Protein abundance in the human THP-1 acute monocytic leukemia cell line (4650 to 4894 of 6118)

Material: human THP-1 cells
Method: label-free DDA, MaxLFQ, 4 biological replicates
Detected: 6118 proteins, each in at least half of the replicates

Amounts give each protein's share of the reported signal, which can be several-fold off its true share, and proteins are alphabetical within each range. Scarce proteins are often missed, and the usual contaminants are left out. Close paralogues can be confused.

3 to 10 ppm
{"Gene": "ACAD8", "Accession": "Q9UKU7", "Name": "Isobutyryl-CoA dehydrogenase, mitochondrial"}
{"Gene": "ACBD5", "Accession": "Q5T8D3", "Name": "Acyl-CoA-binding domain-containing protein 5"}
{"Gene": "ACP2", "Accession": "P11117", "Name": "Lysosomal acid phosphatase"}
{"Gene": "ACP3", "Accession": "P15309", "Name": "Prostatic acid phosphatase"}
{"Gene": "ACYP2", "Accession": "P14621", "Name": "Acylphosphatase-2"}
{"Gene": "ADAP1", "Accession": "O75689", "Name": "Arf-GAP with dual PH domain-containing protein 1"}
{"Gene": "AGO1", "Accession": "Q9UL18", "Name": "Protein argonaute-1"}
{"Gene": "ALAS1", "Accession": "P13196", "Name": "5-aminolevulinate synthase, non-specific, mitochondrial"}
{"Gene": "ALG6", "Accession": "Q9Y672", "Name": "Dolichyl pyrophosphate Man9GlcNAc2 alpha-1,3-glucosyltransferase"}
{"Gene": "ANKZF1", "Accession": "Q9H8Y5", "Name": "tRNA endonuclease ANKZF1"}
{"Gene": "ANO10", "Accession": "Q9NW15", "Name": "Anoctamin-10"}
{"Gene": "ARHGAP18", "Accession": "Q8N392", "Name": "Rho GTPase-activating protein 18"}
{"Gene": "ARHGAP27", "Accession": "Q6ZUM4", "Name": "Rho GTPase-activating protein 27"}
{"Gene": "ARL2", "Accession": "P36404", "Name": "ADP-ribosylation factor-like protein 2"}
{"Gene": "ARL2BP", "Accession": "Q9Y2Y0", "Name": "ADP-ribosylation factor-like protein 2-binding protein"}
{"Gene": "ARL6IP6", "Accession": "Q8N6S5", "Name": "ADP-ribosylation factor-like protein 6-interacting protein 6"}
{"Gene": "ARMCX3", "Accession": "Q9UH62", "Name": "Armadillo repeat-containing X-linked protein 3"}
{"Gene": "ARMH3", "Accession": "Q5T2E6", "Name": "Armadillo-like helical domain-containing protein 3"}
{"Gene": "ATAD2B", "Accession": "Q9ULI0", "Name": "ATPase family AAA domain-containing protein 2B"}
{"Gene": "ATAD5", "Accession": "Q96QE3", "Name": "ATPase family AAA domain-containing protein 5"}
{"Gene": "ATE1", "Accession": "O95260", "Name": "Arginyl-tRNA--protein transferase 1"}
{"Gene": "ATF2", "Accession": "P15336", "Name": "Cyclic AMP-dependent transcription factor ATF-2"}
{"Gene": "ATG9A", "Accession": "Q7Z3C6", "Name": "Autophagy-related protein 9A"}
{"Gene": "ATXN3", "Accession": "P54252", "Name": "Ataxin-3"}
{"Gene": "AVL9", "Accession": "Q8NBF6", "Name": "Late secretory pathway protein AVL9 homolog"}
{"Gene": "AZI2", "Accession": "Q9H6S1", "Name": "5-azacytidine-induced protein 2"}
{"Gene": "BAK1", "Accession": "Q16611", "Name": "Bcl-2 homologous antagonist/killer"}
{"Gene": "BAP1", "Accession": "Q92560", "Name": "Ubiquitin carboxyl-terminal hydrolase BAP1"}
{"Gene": "BCL2L11", "Accession": "O43521", "Name": "Bcl-2-like protein 11"}
{"Gene": "BCL7B", "Accession": "Q9BQE9", "Name": "B-cell CLL/lymphoma 7 protein family member B"}
{"Gene": "BLOC1S3", "Accession": "Q6QNY0", "Name": "Biogenesis of lysosome-related organelles complex 1 subunit 3"}
{"Gene": "BOLA3", "Accession": "Q53S33", "Name": "BolA-like protein 3"}
{"Gene": "BRAF", "Accession": "P15056", "Name": "Serine/threonine-protein kinase B-raf"}
{"Gene": "BUD13", "Accession": "Q9BRD0", "Name": "BUD13 homolog"}
{"Gene": "C5orf22", "Accession": "Q49AR2", "Name": "UPF0489 protein C5orf22"}
{"Gene": "CCNL2", "Accession": "Q96S94", "Name": "Cyclin-L2"}
{"Gene": "CCPG1", "Accession": "Q9ULG6", "Name": "Cell cycle progression protein 1"}
{"Gene": "CD37", "Accession": "P11049", "Name": "Leukocyte antigen CD37"}
{"Gene": "CD84", "Accession": "Q9UIB8", "Name": "SLAM family member 5"}
{"Gene": "CD99L2", "Accession": "Q8TCZ2", "Name": "CD99 antigen-like protein 2"}
{"Gene": "CDK5RAP2", "Accession": "Q96SN8", "Name": "CDK5 regulatory subunit-associated protein 2"}
{"Gene": "CDKN2AIPNL", "Accession": "Q96HQ2", "Name": "CDKN2AIP N-terminal-like protein"}
{"Gene": "CEBPB", "Accession": "P17676", "Name": "CCAAT/enhancer-binding protein beta"}
{"Gene": "CENPM", "Accession": "Q9NSP4", "Name": "Centromere protein M"}
{"Gene": "CEP250", "Accession": "Q9BV73", "Name": "Centrosome-associated protein CEP250"}
{"Gene": "CMPK2", "Accession": "Q5EBM0", "Name": "UMP-CMP kinase 2, mitochondrial"}
{"Gene": "CNNM3", "Accession": "Q8NE01", "Name": "Metal transporter CNNM3"}
{"Gene": "CNOT6L", "Accession": "Q96LI5", "Name": "CCR4-NOT transcription complex subunit 6-like"}
{"Gene": "COQ3", "Accession": "Q9NZJ6", "Name": "Ubiquinone biosynthesis O-methyltransferase, mitochondrial"}
{"Gene": "COX7A2L", "Accession": "O14548", "Name": "Cytochrome c oxidase subunit 7A2-like, mitochondrial"}
{"Gene": "CYTH4", "Accession": "Q9UIA0", "Name": "Cytohesin-4"}
{"Gene": "DCAKD", "Accession": "Q8WVC6", "Name": "Dephospho-CoA kinase domain-containing protein"}
{"Gene": "DECR2", "Accession": "Q9NUI1", "Name": "Peroxisomal 2,4-dienoyl-CoA reductase [(3E)-enoyl-CoA-producing]"}
{"Gene": "DGCR8", "Accession": "Q8WYQ5", "Name": "Microprocessor complex subunit DGCR8"}
{"Gene": "DMAC1", "Accession": "Q96GE9", "Name": "Distal membrane-arm assembly complex protein 1"}
{"Gene": "DNAAF10", "Accession": "Q96MX6", "Name": "Dynein axonemal assembly factor 10"}
{"Gene": "DPH2", "Accession": "Q9BQC3", "Name": "2-(3-amino-3-carboxypropyl)histidine synthase subunit 2"}
{"Gene": "DPY19L1", "Accession": "Q2PZI1", "Name": "Protein C-mannosyl-transferase DPY19L1"}
{"Gene": "DUS1L", "Accession": "Q6P1R4", "Name": "tRNA-dihydrouridine(16/17) synthase [NAD(P)(+)]-like"}
{"Gene": "DVL2", "Accession": "O14641", "Name": "Segment polarity protein dishevelled homolog DVL-2"}
{"Gene": "EHD3", "Accession": "Q9NZN3", "Name": "EH domain-containing protein 3"}
{"Gene": "ELP4", "Accession": "Q96EB1", "Name": "Elongator complex protein 4"}
{"Gene": "ELP6", "Accession": "Q0PNE2", "Name": "Elongator complex protein 6"}
{"Gene": "EMC3", "Accession": "Q9P0I2", "Name": "ER membrane protein complex subunit 3"}
{"Gene": "ENOSF1", "Accession": "Q7L5Y1", "Name": "Mitochondrial enolase superfamily member 1"}
{"Gene": "ERCC4", "Accession": "Q92889", "Name": "DNA repair endonuclease XPF"}
{"Gene": "F8A1", "Accession": "P23610", "Name": "40-kDa huntingtin-associated protein"}
{"Gene": "FAAH", "Accession": "O00519", "Name": "Fatty-acid amide hydrolase 1"}
{"Gene": "FAM210A", "Accession": "Q96ND0", "Name": "Protein FAM210A"}
{"Gene": "FAM234A", "Accession": "Q9H0X4", "Name": "Protein FAM234A"}
{"Gene": "FAM98C", "Accession": "Q17RN3", "Name": "Protein FAM98C"}
{"Gene": "FBXL12", "Accession": "Q9NXK8", "Name": "F-box/LRR-repeat protein 12"}
{"Gene": "FBXO7", "Accession": "Q9Y3I1", "Name": "F-box only protein 7"}
{"Gene": "FCHO2", "Accession": "Q0JRZ9", "Name": "F-BAR domain only protein 2"}
{"Gene": "FIGNL1", "Accession": "Q6PIW4", "Name": "Fidgetin-like protein 1"}
{"Gene": "FOXK2", "Accession": "Q01167", "Name": "Forkhead box protein K2"}
{"Gene": "FRY", "Accession": "Q5TBA9", "Name": "Protein furry homolog"}
{"Gene": "FTSJ1", "Accession": "Q9UET6", "Name": "tRNA (cytidine(32)/guanosine(34)-2'-O)-methyltransferase"}
{"Gene": "GABARAP", "Accession": "O95166", "Name": "Gamma-aminobutyric acid receptor-associated protein"}
{"Gene": "GBP4", "Accession": "Q96PP9", "Name": "Guanylate-binding protein 4"}
{"Gene": "GDAP2", "Accession": "Q9NXN4", "Name": "Ganglioside-induced differentiation-associated protein 2"}
{"Gene": "GET4", "Accession": "Q7L5D6", "Name": "Golgi to ER traffic protein 4 homolog"}
{"Gene": "GINS1", "Accession": "Q14691", "Name": "DNA replication complex GINS protein PSF1"}
{"Gene": "GNPNAT1", "Accession": "Q96EK6", "Name": "Glucosamine 6-phosphate N-acetyltransferase"}
{"Gene": "GON4L", "Accession": "Q3T8J9", "Name": "GON-4-like protein"}
{"Gene": "GPS2", "Accession": "Q13227", "Name": "G protein pathway suppressor 2"}
{"Gene": "GRK6", "Accession": "P43250", "Name": "G protein-coupled receptor kinase 6"}
{"Gene": "GTF3C6", "Accession": "Q969F1", "Name": "General transcription factor 3C polypeptide 6"}
{"Gene": "GTSE1", "Accession": "Q9NYZ3", "Name": "G2 and S phase-expressed protein 1"}
{"Gene": "GUF1", "Accession": "Q8N442", "Name": "Translation factor GUF1, mitochondrial"}
{"Gene": "HOXA10", "Accession": "P31260", "Name": "Homeobox protein Hox-A10"}
{"Gene": "HPS3", "Accession": "Q969F9", "Name": "BLOC-2 complex member HPS3"}
{"Gene": "HSPA2", "Accession": "P54652", "Name": "Heat shock-related 70 kDa protein 2"}
{"Gene": "IL18", "Accession": "Q14116", "Name": "Interleukin-18"}
{"Gene": "IRAK1", "Accession": "P51617", "Name": "Interleukin-1 receptor-associated kinase 1"}
{"Gene": "ISCA2", "Accession": "Q86U28", "Name": "Iron-sulfur cluster assembly 2 homolog, mitochondrial"}
{"Gene": "IVNS1ABP", "Accession": "Q9Y6Y0", "Name": "Influenza virus NS1A-binding protein"}
{"Gene": "JADE1", "Accession": "Q6IE81", "Name": "Protein Jade-1"}
{"Gene": "KANSL3", "Accession": "Q9P2N6", "Name": "KAT8 regulatory NSL complex subunit 3"}
{"Gene": "KATNB1", "Accession": "Q9BVA0", "Name": "Katanin p80 WD40 repeat-containing subunit B1"}
{"Gene": "KDM5A", "Accession": "P29375", "Name": "Lysine-specific demethylase 5A"}
{"Gene": "KIAA0319L", "Accession": "Q8IZA0", "Name": "Dyslexia-associated protein KIAA0319-like protein"}
{"Gene": "KIF18B", "Accession": "Q86Y91", "Name": "Kinesin-like protein KIF18B"}
{"Gene": "KLHDC4", "Accession": "Q8TBB5", "Name": "Kelch domain-containing protein 4"}
{"Gene": "KMT2B", "Accession": "Q9UMN6", "Name": "Histone-lysine N-methyltransferase 2B"}
{"Gene": "KMT2C", "Accession": "Q8NEZ4", "Name": "Histone-lysine N-methyltransferase 2C"}
{"Gene": "KNL1", "Accession": "Q8NG31", "Name": "Outer kinetochore KNL1 complex subunit KNL1"}
{"Gene": "KRTCAP2", "Accession": "Q8N6L1", "Name": "Dolichyl-diphosphooligosaccharide--protein glycosyltransferase subunit KCP2"}
{"Gene": "LAGE3", "Accession": "Q14657", "Name": "EKC/KEOPS complex subunit LAGE3"}
{"Gene": "LAMP5", "Accession": "Q9UJQ1", "Name": "Lysosome-associated membrane glycoprotein 5"}
{"Gene": "LAPTM5", "Accession": "Q13571", "Name": "Lysosomal-associated transmembrane protein 5"}
{"Gene": "LCMT1", "Accession": "Q9UIC8", "Name": "Leucine carboxyl methyltransferase 1"}
{"Gene": "LDAH", "Accession": "Q9H6V9", "Name": "Lipid droplet-associated hydrolase"}
{"Gene": "LILRA2", "Accession": "Q8N149", "Name": "Leukocyte immunoglobulin-like receptor subfamily A member 2"}
{"Gene": "MAP1A", "Accession": "P78559", "Name": "Microtubule-associated protein 1A"}
{"Gene": "MARK3", "Accession": "P27448", "Name": "MAP/microtubule affinity-regulating kinase 3"}
{"Gene": "MCRS1", "Accession": "Q96EZ8", "Name": "Microspherule protein 1"}
{"Gene": "ME1", "Accession": "P48163", "Name": "NADP-dependent malic enzyme"}
{"Gene": "MED18", "Accession": "Q9BUE0", "Name": "Mediator of RNA polymerase II transcription subunit 18"}
{"Gene": "MED25", "Accession": "Q71SY5", "Name": "Mediator of RNA polymerase II transcription subunit 25"}
{"Gene": "MED6", "Accession": "O75586", "Name": "Mediator of RNA polymerase II transcription subunit 6"}
{"Gene": "MEF2C", "Accession": "Q06413", "Name": "Myocyte-specific enhancer factor 2C"}
{"Gene": "MEFV", "Accession": "O15553", "Name": "Pyrin"}
{"Gene": "MEIS1", "Accession": "O00470", "Name": "Homeobox protein Meis1"}
{"Gene": "MEN1", "Accession": "O00255", "Name": "Menin"}
{"Gene": "MGME1", "Accession": "Q9BQP7", "Name": "Mitochondrial genome maintenance exonuclease 1"}
{"Gene": "MILR1", "Accession": "Q7Z6M3", "Name": "Allergin-1"}
{"Gene": "MIS12", "Accession": "Q9H081", "Name": "Protein MIS12 homolog"}
{"Gene": "MIS18A", "Accession": "Q9NYP9", "Name": "Protein Mis18-alpha"}
{"Gene": "MITD1", "Accession": "Q8WV92", "Name": "MIT domain-containing protein 1"}
{"Gene": "MND1", "Accession": "Q9BWT6", "Name": "Meiotic nuclear division protein 1 homolog"}
{"Gene": "MOSPD2", "Accession": "Q8NHP6", "Name": "Motile sperm domain-containing protein 2"}
{"Gene": "MTG1", "Accession": "Q9BT17", "Name": "Mitochondrial ribosome-associated GTPase 1"}
{"Gene": "NAA20", "Accession": "P61599", "Name": "N-alpha-acetyltransferase 20"}
{"Gene": "NFATC2", "Accession": "Q13469", "Name": "Nuclear factor of activated T-cells, cytoplasmic 2"}
{"Gene": "NFATC3", "Accession": "Q12968", "Name": "Nuclear factor of activated T-cells, cytoplasmic 3"}
{"Gene": "NFIC", "Accession": "P08651", "Name": "Nuclear factor 1 C-type"}
{"Gene": "NFKBIE", "Accession": "O00221", "Name": "NF-kappa-B inhibitor epsilon"}
{"Gene": "NFXL1", "Accession": "Q6ZNB6", "Name": "NF-X1-type zinc finger protein NFXL1"}
{"Gene": "NLRP3", "Accession": "Q96P20", "Name": "NACHT, LRR and PYD domains-containing protein 3"}
{"Gene": "NOCT", "Accession": "Q9UK39", "Name": "Nocturnin"}
{"Gene": "NOTCH1", "Accession": "P46531", "Name": "Neurogenic locus notch homolog protein 1"}
{"Gene": "NSMAF", "Accession": "Q92636", "Name": "Protein FAN"}
{"Gene": "NSMCE3", "Accession": "Q96MG7", "Name": "Non-structural maintenance of chromosomes element 3 homolog"}
{"Gene": "NUFIP1", "Accession": "Q9UHK0", "Name": "FMR1-interacting protein NUFIP1"}
{"Gene": "OBI1", "Accession": "Q5W0B1", "Name": "ORC ubiquitin ligase 1"}
{"Gene": "ORMDL2", "Accession": "Q53FV1", "Name": "ORM1-like protein 2"}
{"Gene": "OXSM", "Accession": "Q9NWU1", "Name": "3-oxoacyl-[acyl-carrier-protein] synthase, mitochondrial"}
{"Gene": "PALS2", "Accession": "Q9NZW5", "Name": "Protein PALS2"}
{"Gene": "PAN2", "Accession": "Q504Q3", "Name": "PAN2-PAN3 deadenylation complex catalytic subunit PAN2"}
{"Gene": "PARG", "Accession": "Q86W56", "Name": "Poly(ADP-ribose) glycohydrolase"}
{"Gene": "PARP2", "Accession": "Q9UGN5", "Name": "Poly [ADP-ribose] polymerase 2"}
{"Gene": "PARP4", "Accession": "Q9UKK3", "Name": "Protein mono-ADP-ribosyltransferase PARP4"}
{"Gene": "PDRG1", "Accession": "Q9NUG6", "Name": "p53 and DNA damage-regulated protein 1"}
{"Gene": "PDXP", "Accession": "Q96GD0", "Name": "Chronophin"}
{"Gene": "PEX3", "Accession": "P56589", "Name": "Peroxisomal biogenesis factor 3"}
{"Gene": "PGPEP1", "Accession": "Q9NXJ5", "Name": "Pyroglutamyl-peptidase 1"}
{"Gene": "PHKA2", "Accession": "P46019", "Name": "Phosphorylase b kinase regulatory subunit alpha, liver isoform"}
{"Gene": "PHKG2", "Accession": "P15735", "Name": "Phosphorylase b kinase gamma catalytic chain, liver/testis isoform"}
{"Gene": "PI4K2A", "Accession": "Q9BTU6", "Name": "Phosphatidylinositol 4-kinase type 2-alpha"}
{"Gene": "PIGG", "Accession": "Q5H8A4", "Name": "GPI ethanolamine phosphate transferase 2, catalytic subunit"}
{"Gene": "PJA2", "Accession": "O43164", "Name": "E3 ubiquitin-protein ligase Praja-2"}
{"Gene": "PKMYT1", "Accession": "Q99640", "Name": "Membrane-associated tyrosine- and threonine-specific cdc2-inhibitory kinase"}
{"Gene": "PLCB3", "Accession": "Q01970", "Name": "1-phosphatidylinositol 4,5-bisphosphate phosphodiesterase beta-3"}
{"Gene": "PLPPR3", "Accession": "Q6T4P5", "Name": "Phospholipid phosphatase-related protein type 3"}
{"Gene": "POLB", "Accession": "P06746", "Name": "DNA polymerase beta"}
{"Gene": "POLE2", "Accession": "P56282", "Name": "DNA polymerase epsilon subunit 2"}
{"Gene": "PRKCI", "Accession": "P41743", "Name": "Protein kinase C iota type"}
{"Gene": "PRRC2B", "Accession": "Q5JSZ5", "Name": "Protein PRRC2B"}
{"Gene": "PTGR2", "Accession": "Q8N8N7", "Name": "Prostaglandin reductase 2"}
{"Gene": "PTGR3", "Accession": "Q8N4Q0", "Name": "Prostaglandin reductase 3"}
{"Gene": "RABEPK", "Accession": "Q7Z6M1", "Name": "Rab9 effector protein with kelch motifs"}
{"Gene": "RABGEF1", "Accession": "Q9UJ41", "Name": "Rab5 GDP/GTP exchange factor"}
{"Gene": "RANBP6", "Accession": "O60518", "Name": "Ran-binding protein 6"}
{"Gene": "RAP2C", "Accession": "Q9Y3L5", "Name": "Ras-related protein Rap-2c"}
{"Gene": "RBBP9", "Accession": "O75884", "Name": "Serine hydrolase RBBP9"}
{"Gene": "RBM38/RBM24", "Accession": "Q9H0Z9", "Name": "RNA-binding protein 38"}
{"Gene": "RBM47", "Accession": "A0AV96", "Name": "RNA-binding protein 47"}
{"Gene": "RBMXL1", "Accession": "Q96E39", "Name": "RNA binding motif protein, X-linked-like-1"}
{"Gene": "REL", "Accession": "Q04864", "Name": "Proto-oncogene c-Rel"}
{"Gene": "RET", "Accession": "P07949", "Name": "Proto-oncogene tyrosine-protein kinase receptor Ret"}
{"Gene": "RETREG3", "Accession": "Q86VR2", "Name": "Reticulophagy regulator 3"}
{"Gene": "RFK", "Accession": "Q969G6", "Name": "Riboflavin kinase"}
{"Gene": "RGS14", "Accession": "O43566", "Name": "Regulator of G-protein signaling 14"}
{"Gene": "RIOK2", "Accession": "Q9BVS4", "Name": "Serine/threonine-protein kinase RIO2"}
{"Gene": "RPUSD4", "Accession": "Q96CM3", "Name": "Pseudouridylate synthase RPUSD4, mitochondrial"}
{"Gene": "RWDD1", "Accession": "Q9H446", "Name": "RWD domain-containing protein 1"}
{"Gene": "RYBP", "Accession": "Q8N488", "Name": "RING1 and YY1-binding protein"}
{"Gene": "SCFD2", "Accession": "Q8WU76", "Name": "Sec1 family domain-containing protein 2"}
{"Gene": "SENP3", "Accession": "Q9H4L4", "Name": "Sentrin-specific protease 3"}
{"Gene": "SEPTIN3", "Accession": "Q9UH03", "Name": "Neuronal-specific septin-3"}
{"Gene": "SGF29", "Accession": "Q96ES7", "Name": "SAGA-associated factor 29"}
{"Gene": "SIRT6", "Accession": "Q8N6T7", "Name": "NAD-dependent protein deacylase sirtuin-6"}
{"Gene": "SLC12A6", "Accession": "Q9UHW9", "Name": "Solute carrier family 12 member 6"}
{"Gene": "SLC25A10", "Accession": "Q9UBX3", "Name": "Mitochondrial dicarboxylate carrier"}
{"Gene": "SLC39A10", "Accession": "Q9ULF5", "Name": "Zinc transporter ZIP10"}
{"Gene": "SLC39A8", "Accession": "Q9C0K1", "Name": "Metal cation symporter ZIP8"}
{"Gene": "SLC4A7", "Accession": "Q9Y6M7", "Name": "Sodium bicarbonate cotransporter 3"}
{"Gene": "SMIM15", "Accession": "Q7Z3B0", "Name": "Small integral membrane protein 15"}
{"Gene": "SP2", "Accession": "Q02086", "Name": "Transcription factor Sp2"}
{"Gene": "SPG11", "Accession": "Q96JI7", "Name": "Spatacsin"}
{"Gene": "SPNS1", "Accession": "Q9H2V7", "Name": "Protein spinster homolog 1"}
{"Gene": "SPPL2A", "Accession": "Q8TCT8", "Name": "Signal peptide peptidase-like 2A"}
{"Gene": "SREK1IP1", "Accession": "Q8N9Q2", "Name": "Protein SREK1IP1"}
{"Gene": "SRPK2", "Accession": "P78362", "Name": "SRSF protein kinase 2"}
{"Gene": "SS18", "Accession": "Q15532", "Name": "Protein SSXT"}
{"Gene": "SSH3", "Accession": "Q8TE77", "Name": "Protein phosphatase Slingshot homolog 3"}
{"Gene": "STARD7", "Accession": "Q9NQZ5", "Name": "StAR-related lipid transfer protein 7, mitochondrial"}
{"Gene": "STX16", "Accession": "O14662", "Name": "Syntaxin-16"}
{"Gene": "STX17", "Accession": "P56962", "Name": "Syntaxin-17"}
{"Gene": "STX6", "Accession": "O43752", "Name": "Syntaxin-6"}
{"Gene": "STXBP5", "Accession": "Q5T5C0", "Name": "Syntaxin-binding protein 5"}
{"Gene": "SULT1A3", "Accession": "P50224", "Name": "Sulfotransferase 1A3"}
{"Gene": "TAF12", "Accession": "Q16514", "Name": "Transcription initiation factor TFIID subunit 12"}
{"Gene": "TANC1", "Accession": "Q9C0D5", "Name": "Protein TANC1"}
{"Gene": "TBC1D24", "Accession": "Q9ULP9", "Name": "TBC1 domain family member 24"}
{"Gene": "TBP/TBPL2", "Accession": "P20226", "Name": "TATA-box-binding protein"}
{"Gene": "TCF12", "Accession": "Q99081", "Name": "Transcription factor 12"}
{"Gene": "TLE5", "Accession": "Q08117", "Name": "TLE family member 5"}
{"Gene": "TMEM70", "Accession": "Q9BUB7", "Name": "Transmembrane protein 70, mitochondrial"}
{"Gene": "TMUB1", "Accession": "Q9BVT8", "Name": "Transmembrane and ubiquitin-like domain-containing protein 1"}
{"Gene": "TPM1", "Accession": "P09493", "Name": "Tropomyosin alpha-1 chain"}
{"Gene": "TRAF6", "Accession": "Q9Y4K3", "Name": "TNF receptor-associated factor 6"}
{"Gene": "TRAPPC2L", "Accession": "Q9UL33", "Name": "Trafficking protein particle complex subunit 2-like protein"}
{"Gene": "TRERF1", "Accession": "Q96PN7", "Name": "Transcriptional-regulating factor 1"}
{"Gene": "TRIM14", "Accession": "Q14142", "Name": "Tripartite motif-containing protein 14"}
{"Gene": "TRIM26", "Accession": "Q12899", "Name": "Tripartite motif-containing protein 26"}
{"Gene": "TRIM27", "Accession": "P14373", "Name": "Zinc finger protein RFP"}
{"Gene": "TRIM72", "Accession": "Q6ZMU5", "Name": "Tripartite motif-containing protein 72"}
{"Gene": "TRUB2", "Accession": "O95900", "Name": "Pseudouridylate synthase TRUB2, mitochondrial"}
{"Gene": "TTC39C", "Accession": "Q8N584", "Name": "Tetratricopeptide repeat protein 39C"}
{"Gene": "TTC9C", "Accession": "Q8N5M4", "Name": "Tetratricopeptide repeat protein 9C"}
{"Gene": "UBL7", "Accession": "Q96S82", "Name": "Ubiquitin-like protein 7"}
{"Gene": "UBXN6", "Accession": "Q9BZV1", "Name": "UBX domain-containing protein 6"}
{"Gene": "USP25", "Accession": "Q9UHP3", "Name": "Ubiquitin carboxyl-terminal hydrolase 25"}
{"Gene": "VEZF1", "Accession": "Q14119", "Name": "Vascular endothelial zinc finger 1"}
{"Gene": "VPS13D", "Accession": "Q5THJ4", "Name": "Intermembrane lipid transfer protein VPS13D"}
{"Gene": "VPS37A", "Accession": "Q8NEZ2", "Name": "Vacuolar protein sorting-associated protein 37A"}
{"Gene": "VRK2", "Accession": "Q86Y07", "Name": "Serine/threonine-protein kinase VRK2"}
{"Gene": "VSIR", "Accession": "Q9H7M9", "Name": "V-type immunoglobulin domain-containing suppressor of T-cell activation"}
{"Gene": "VTI1A", "Accession": "Q96AJ9", "Name": "Vesicle transport through interaction with t-SNAREs homolog 1A"}
{"Gene": "YIF1B", "Accession": "Q5BJH7", "Name": "Protein YIF1B"}
{"Gene": "YY1AP1", "Accession": "Q9H869", "Name": "YY1-associated protein 1"}
{"Gene": "ZFAND1", "Accession": "Q8TCF1", "Name": "AN1-type zinc finger protein 1"}
{"Gene": "ZNF106", "Accession": "Q9H2Y7", "Name": "Zinc finger protein 106"}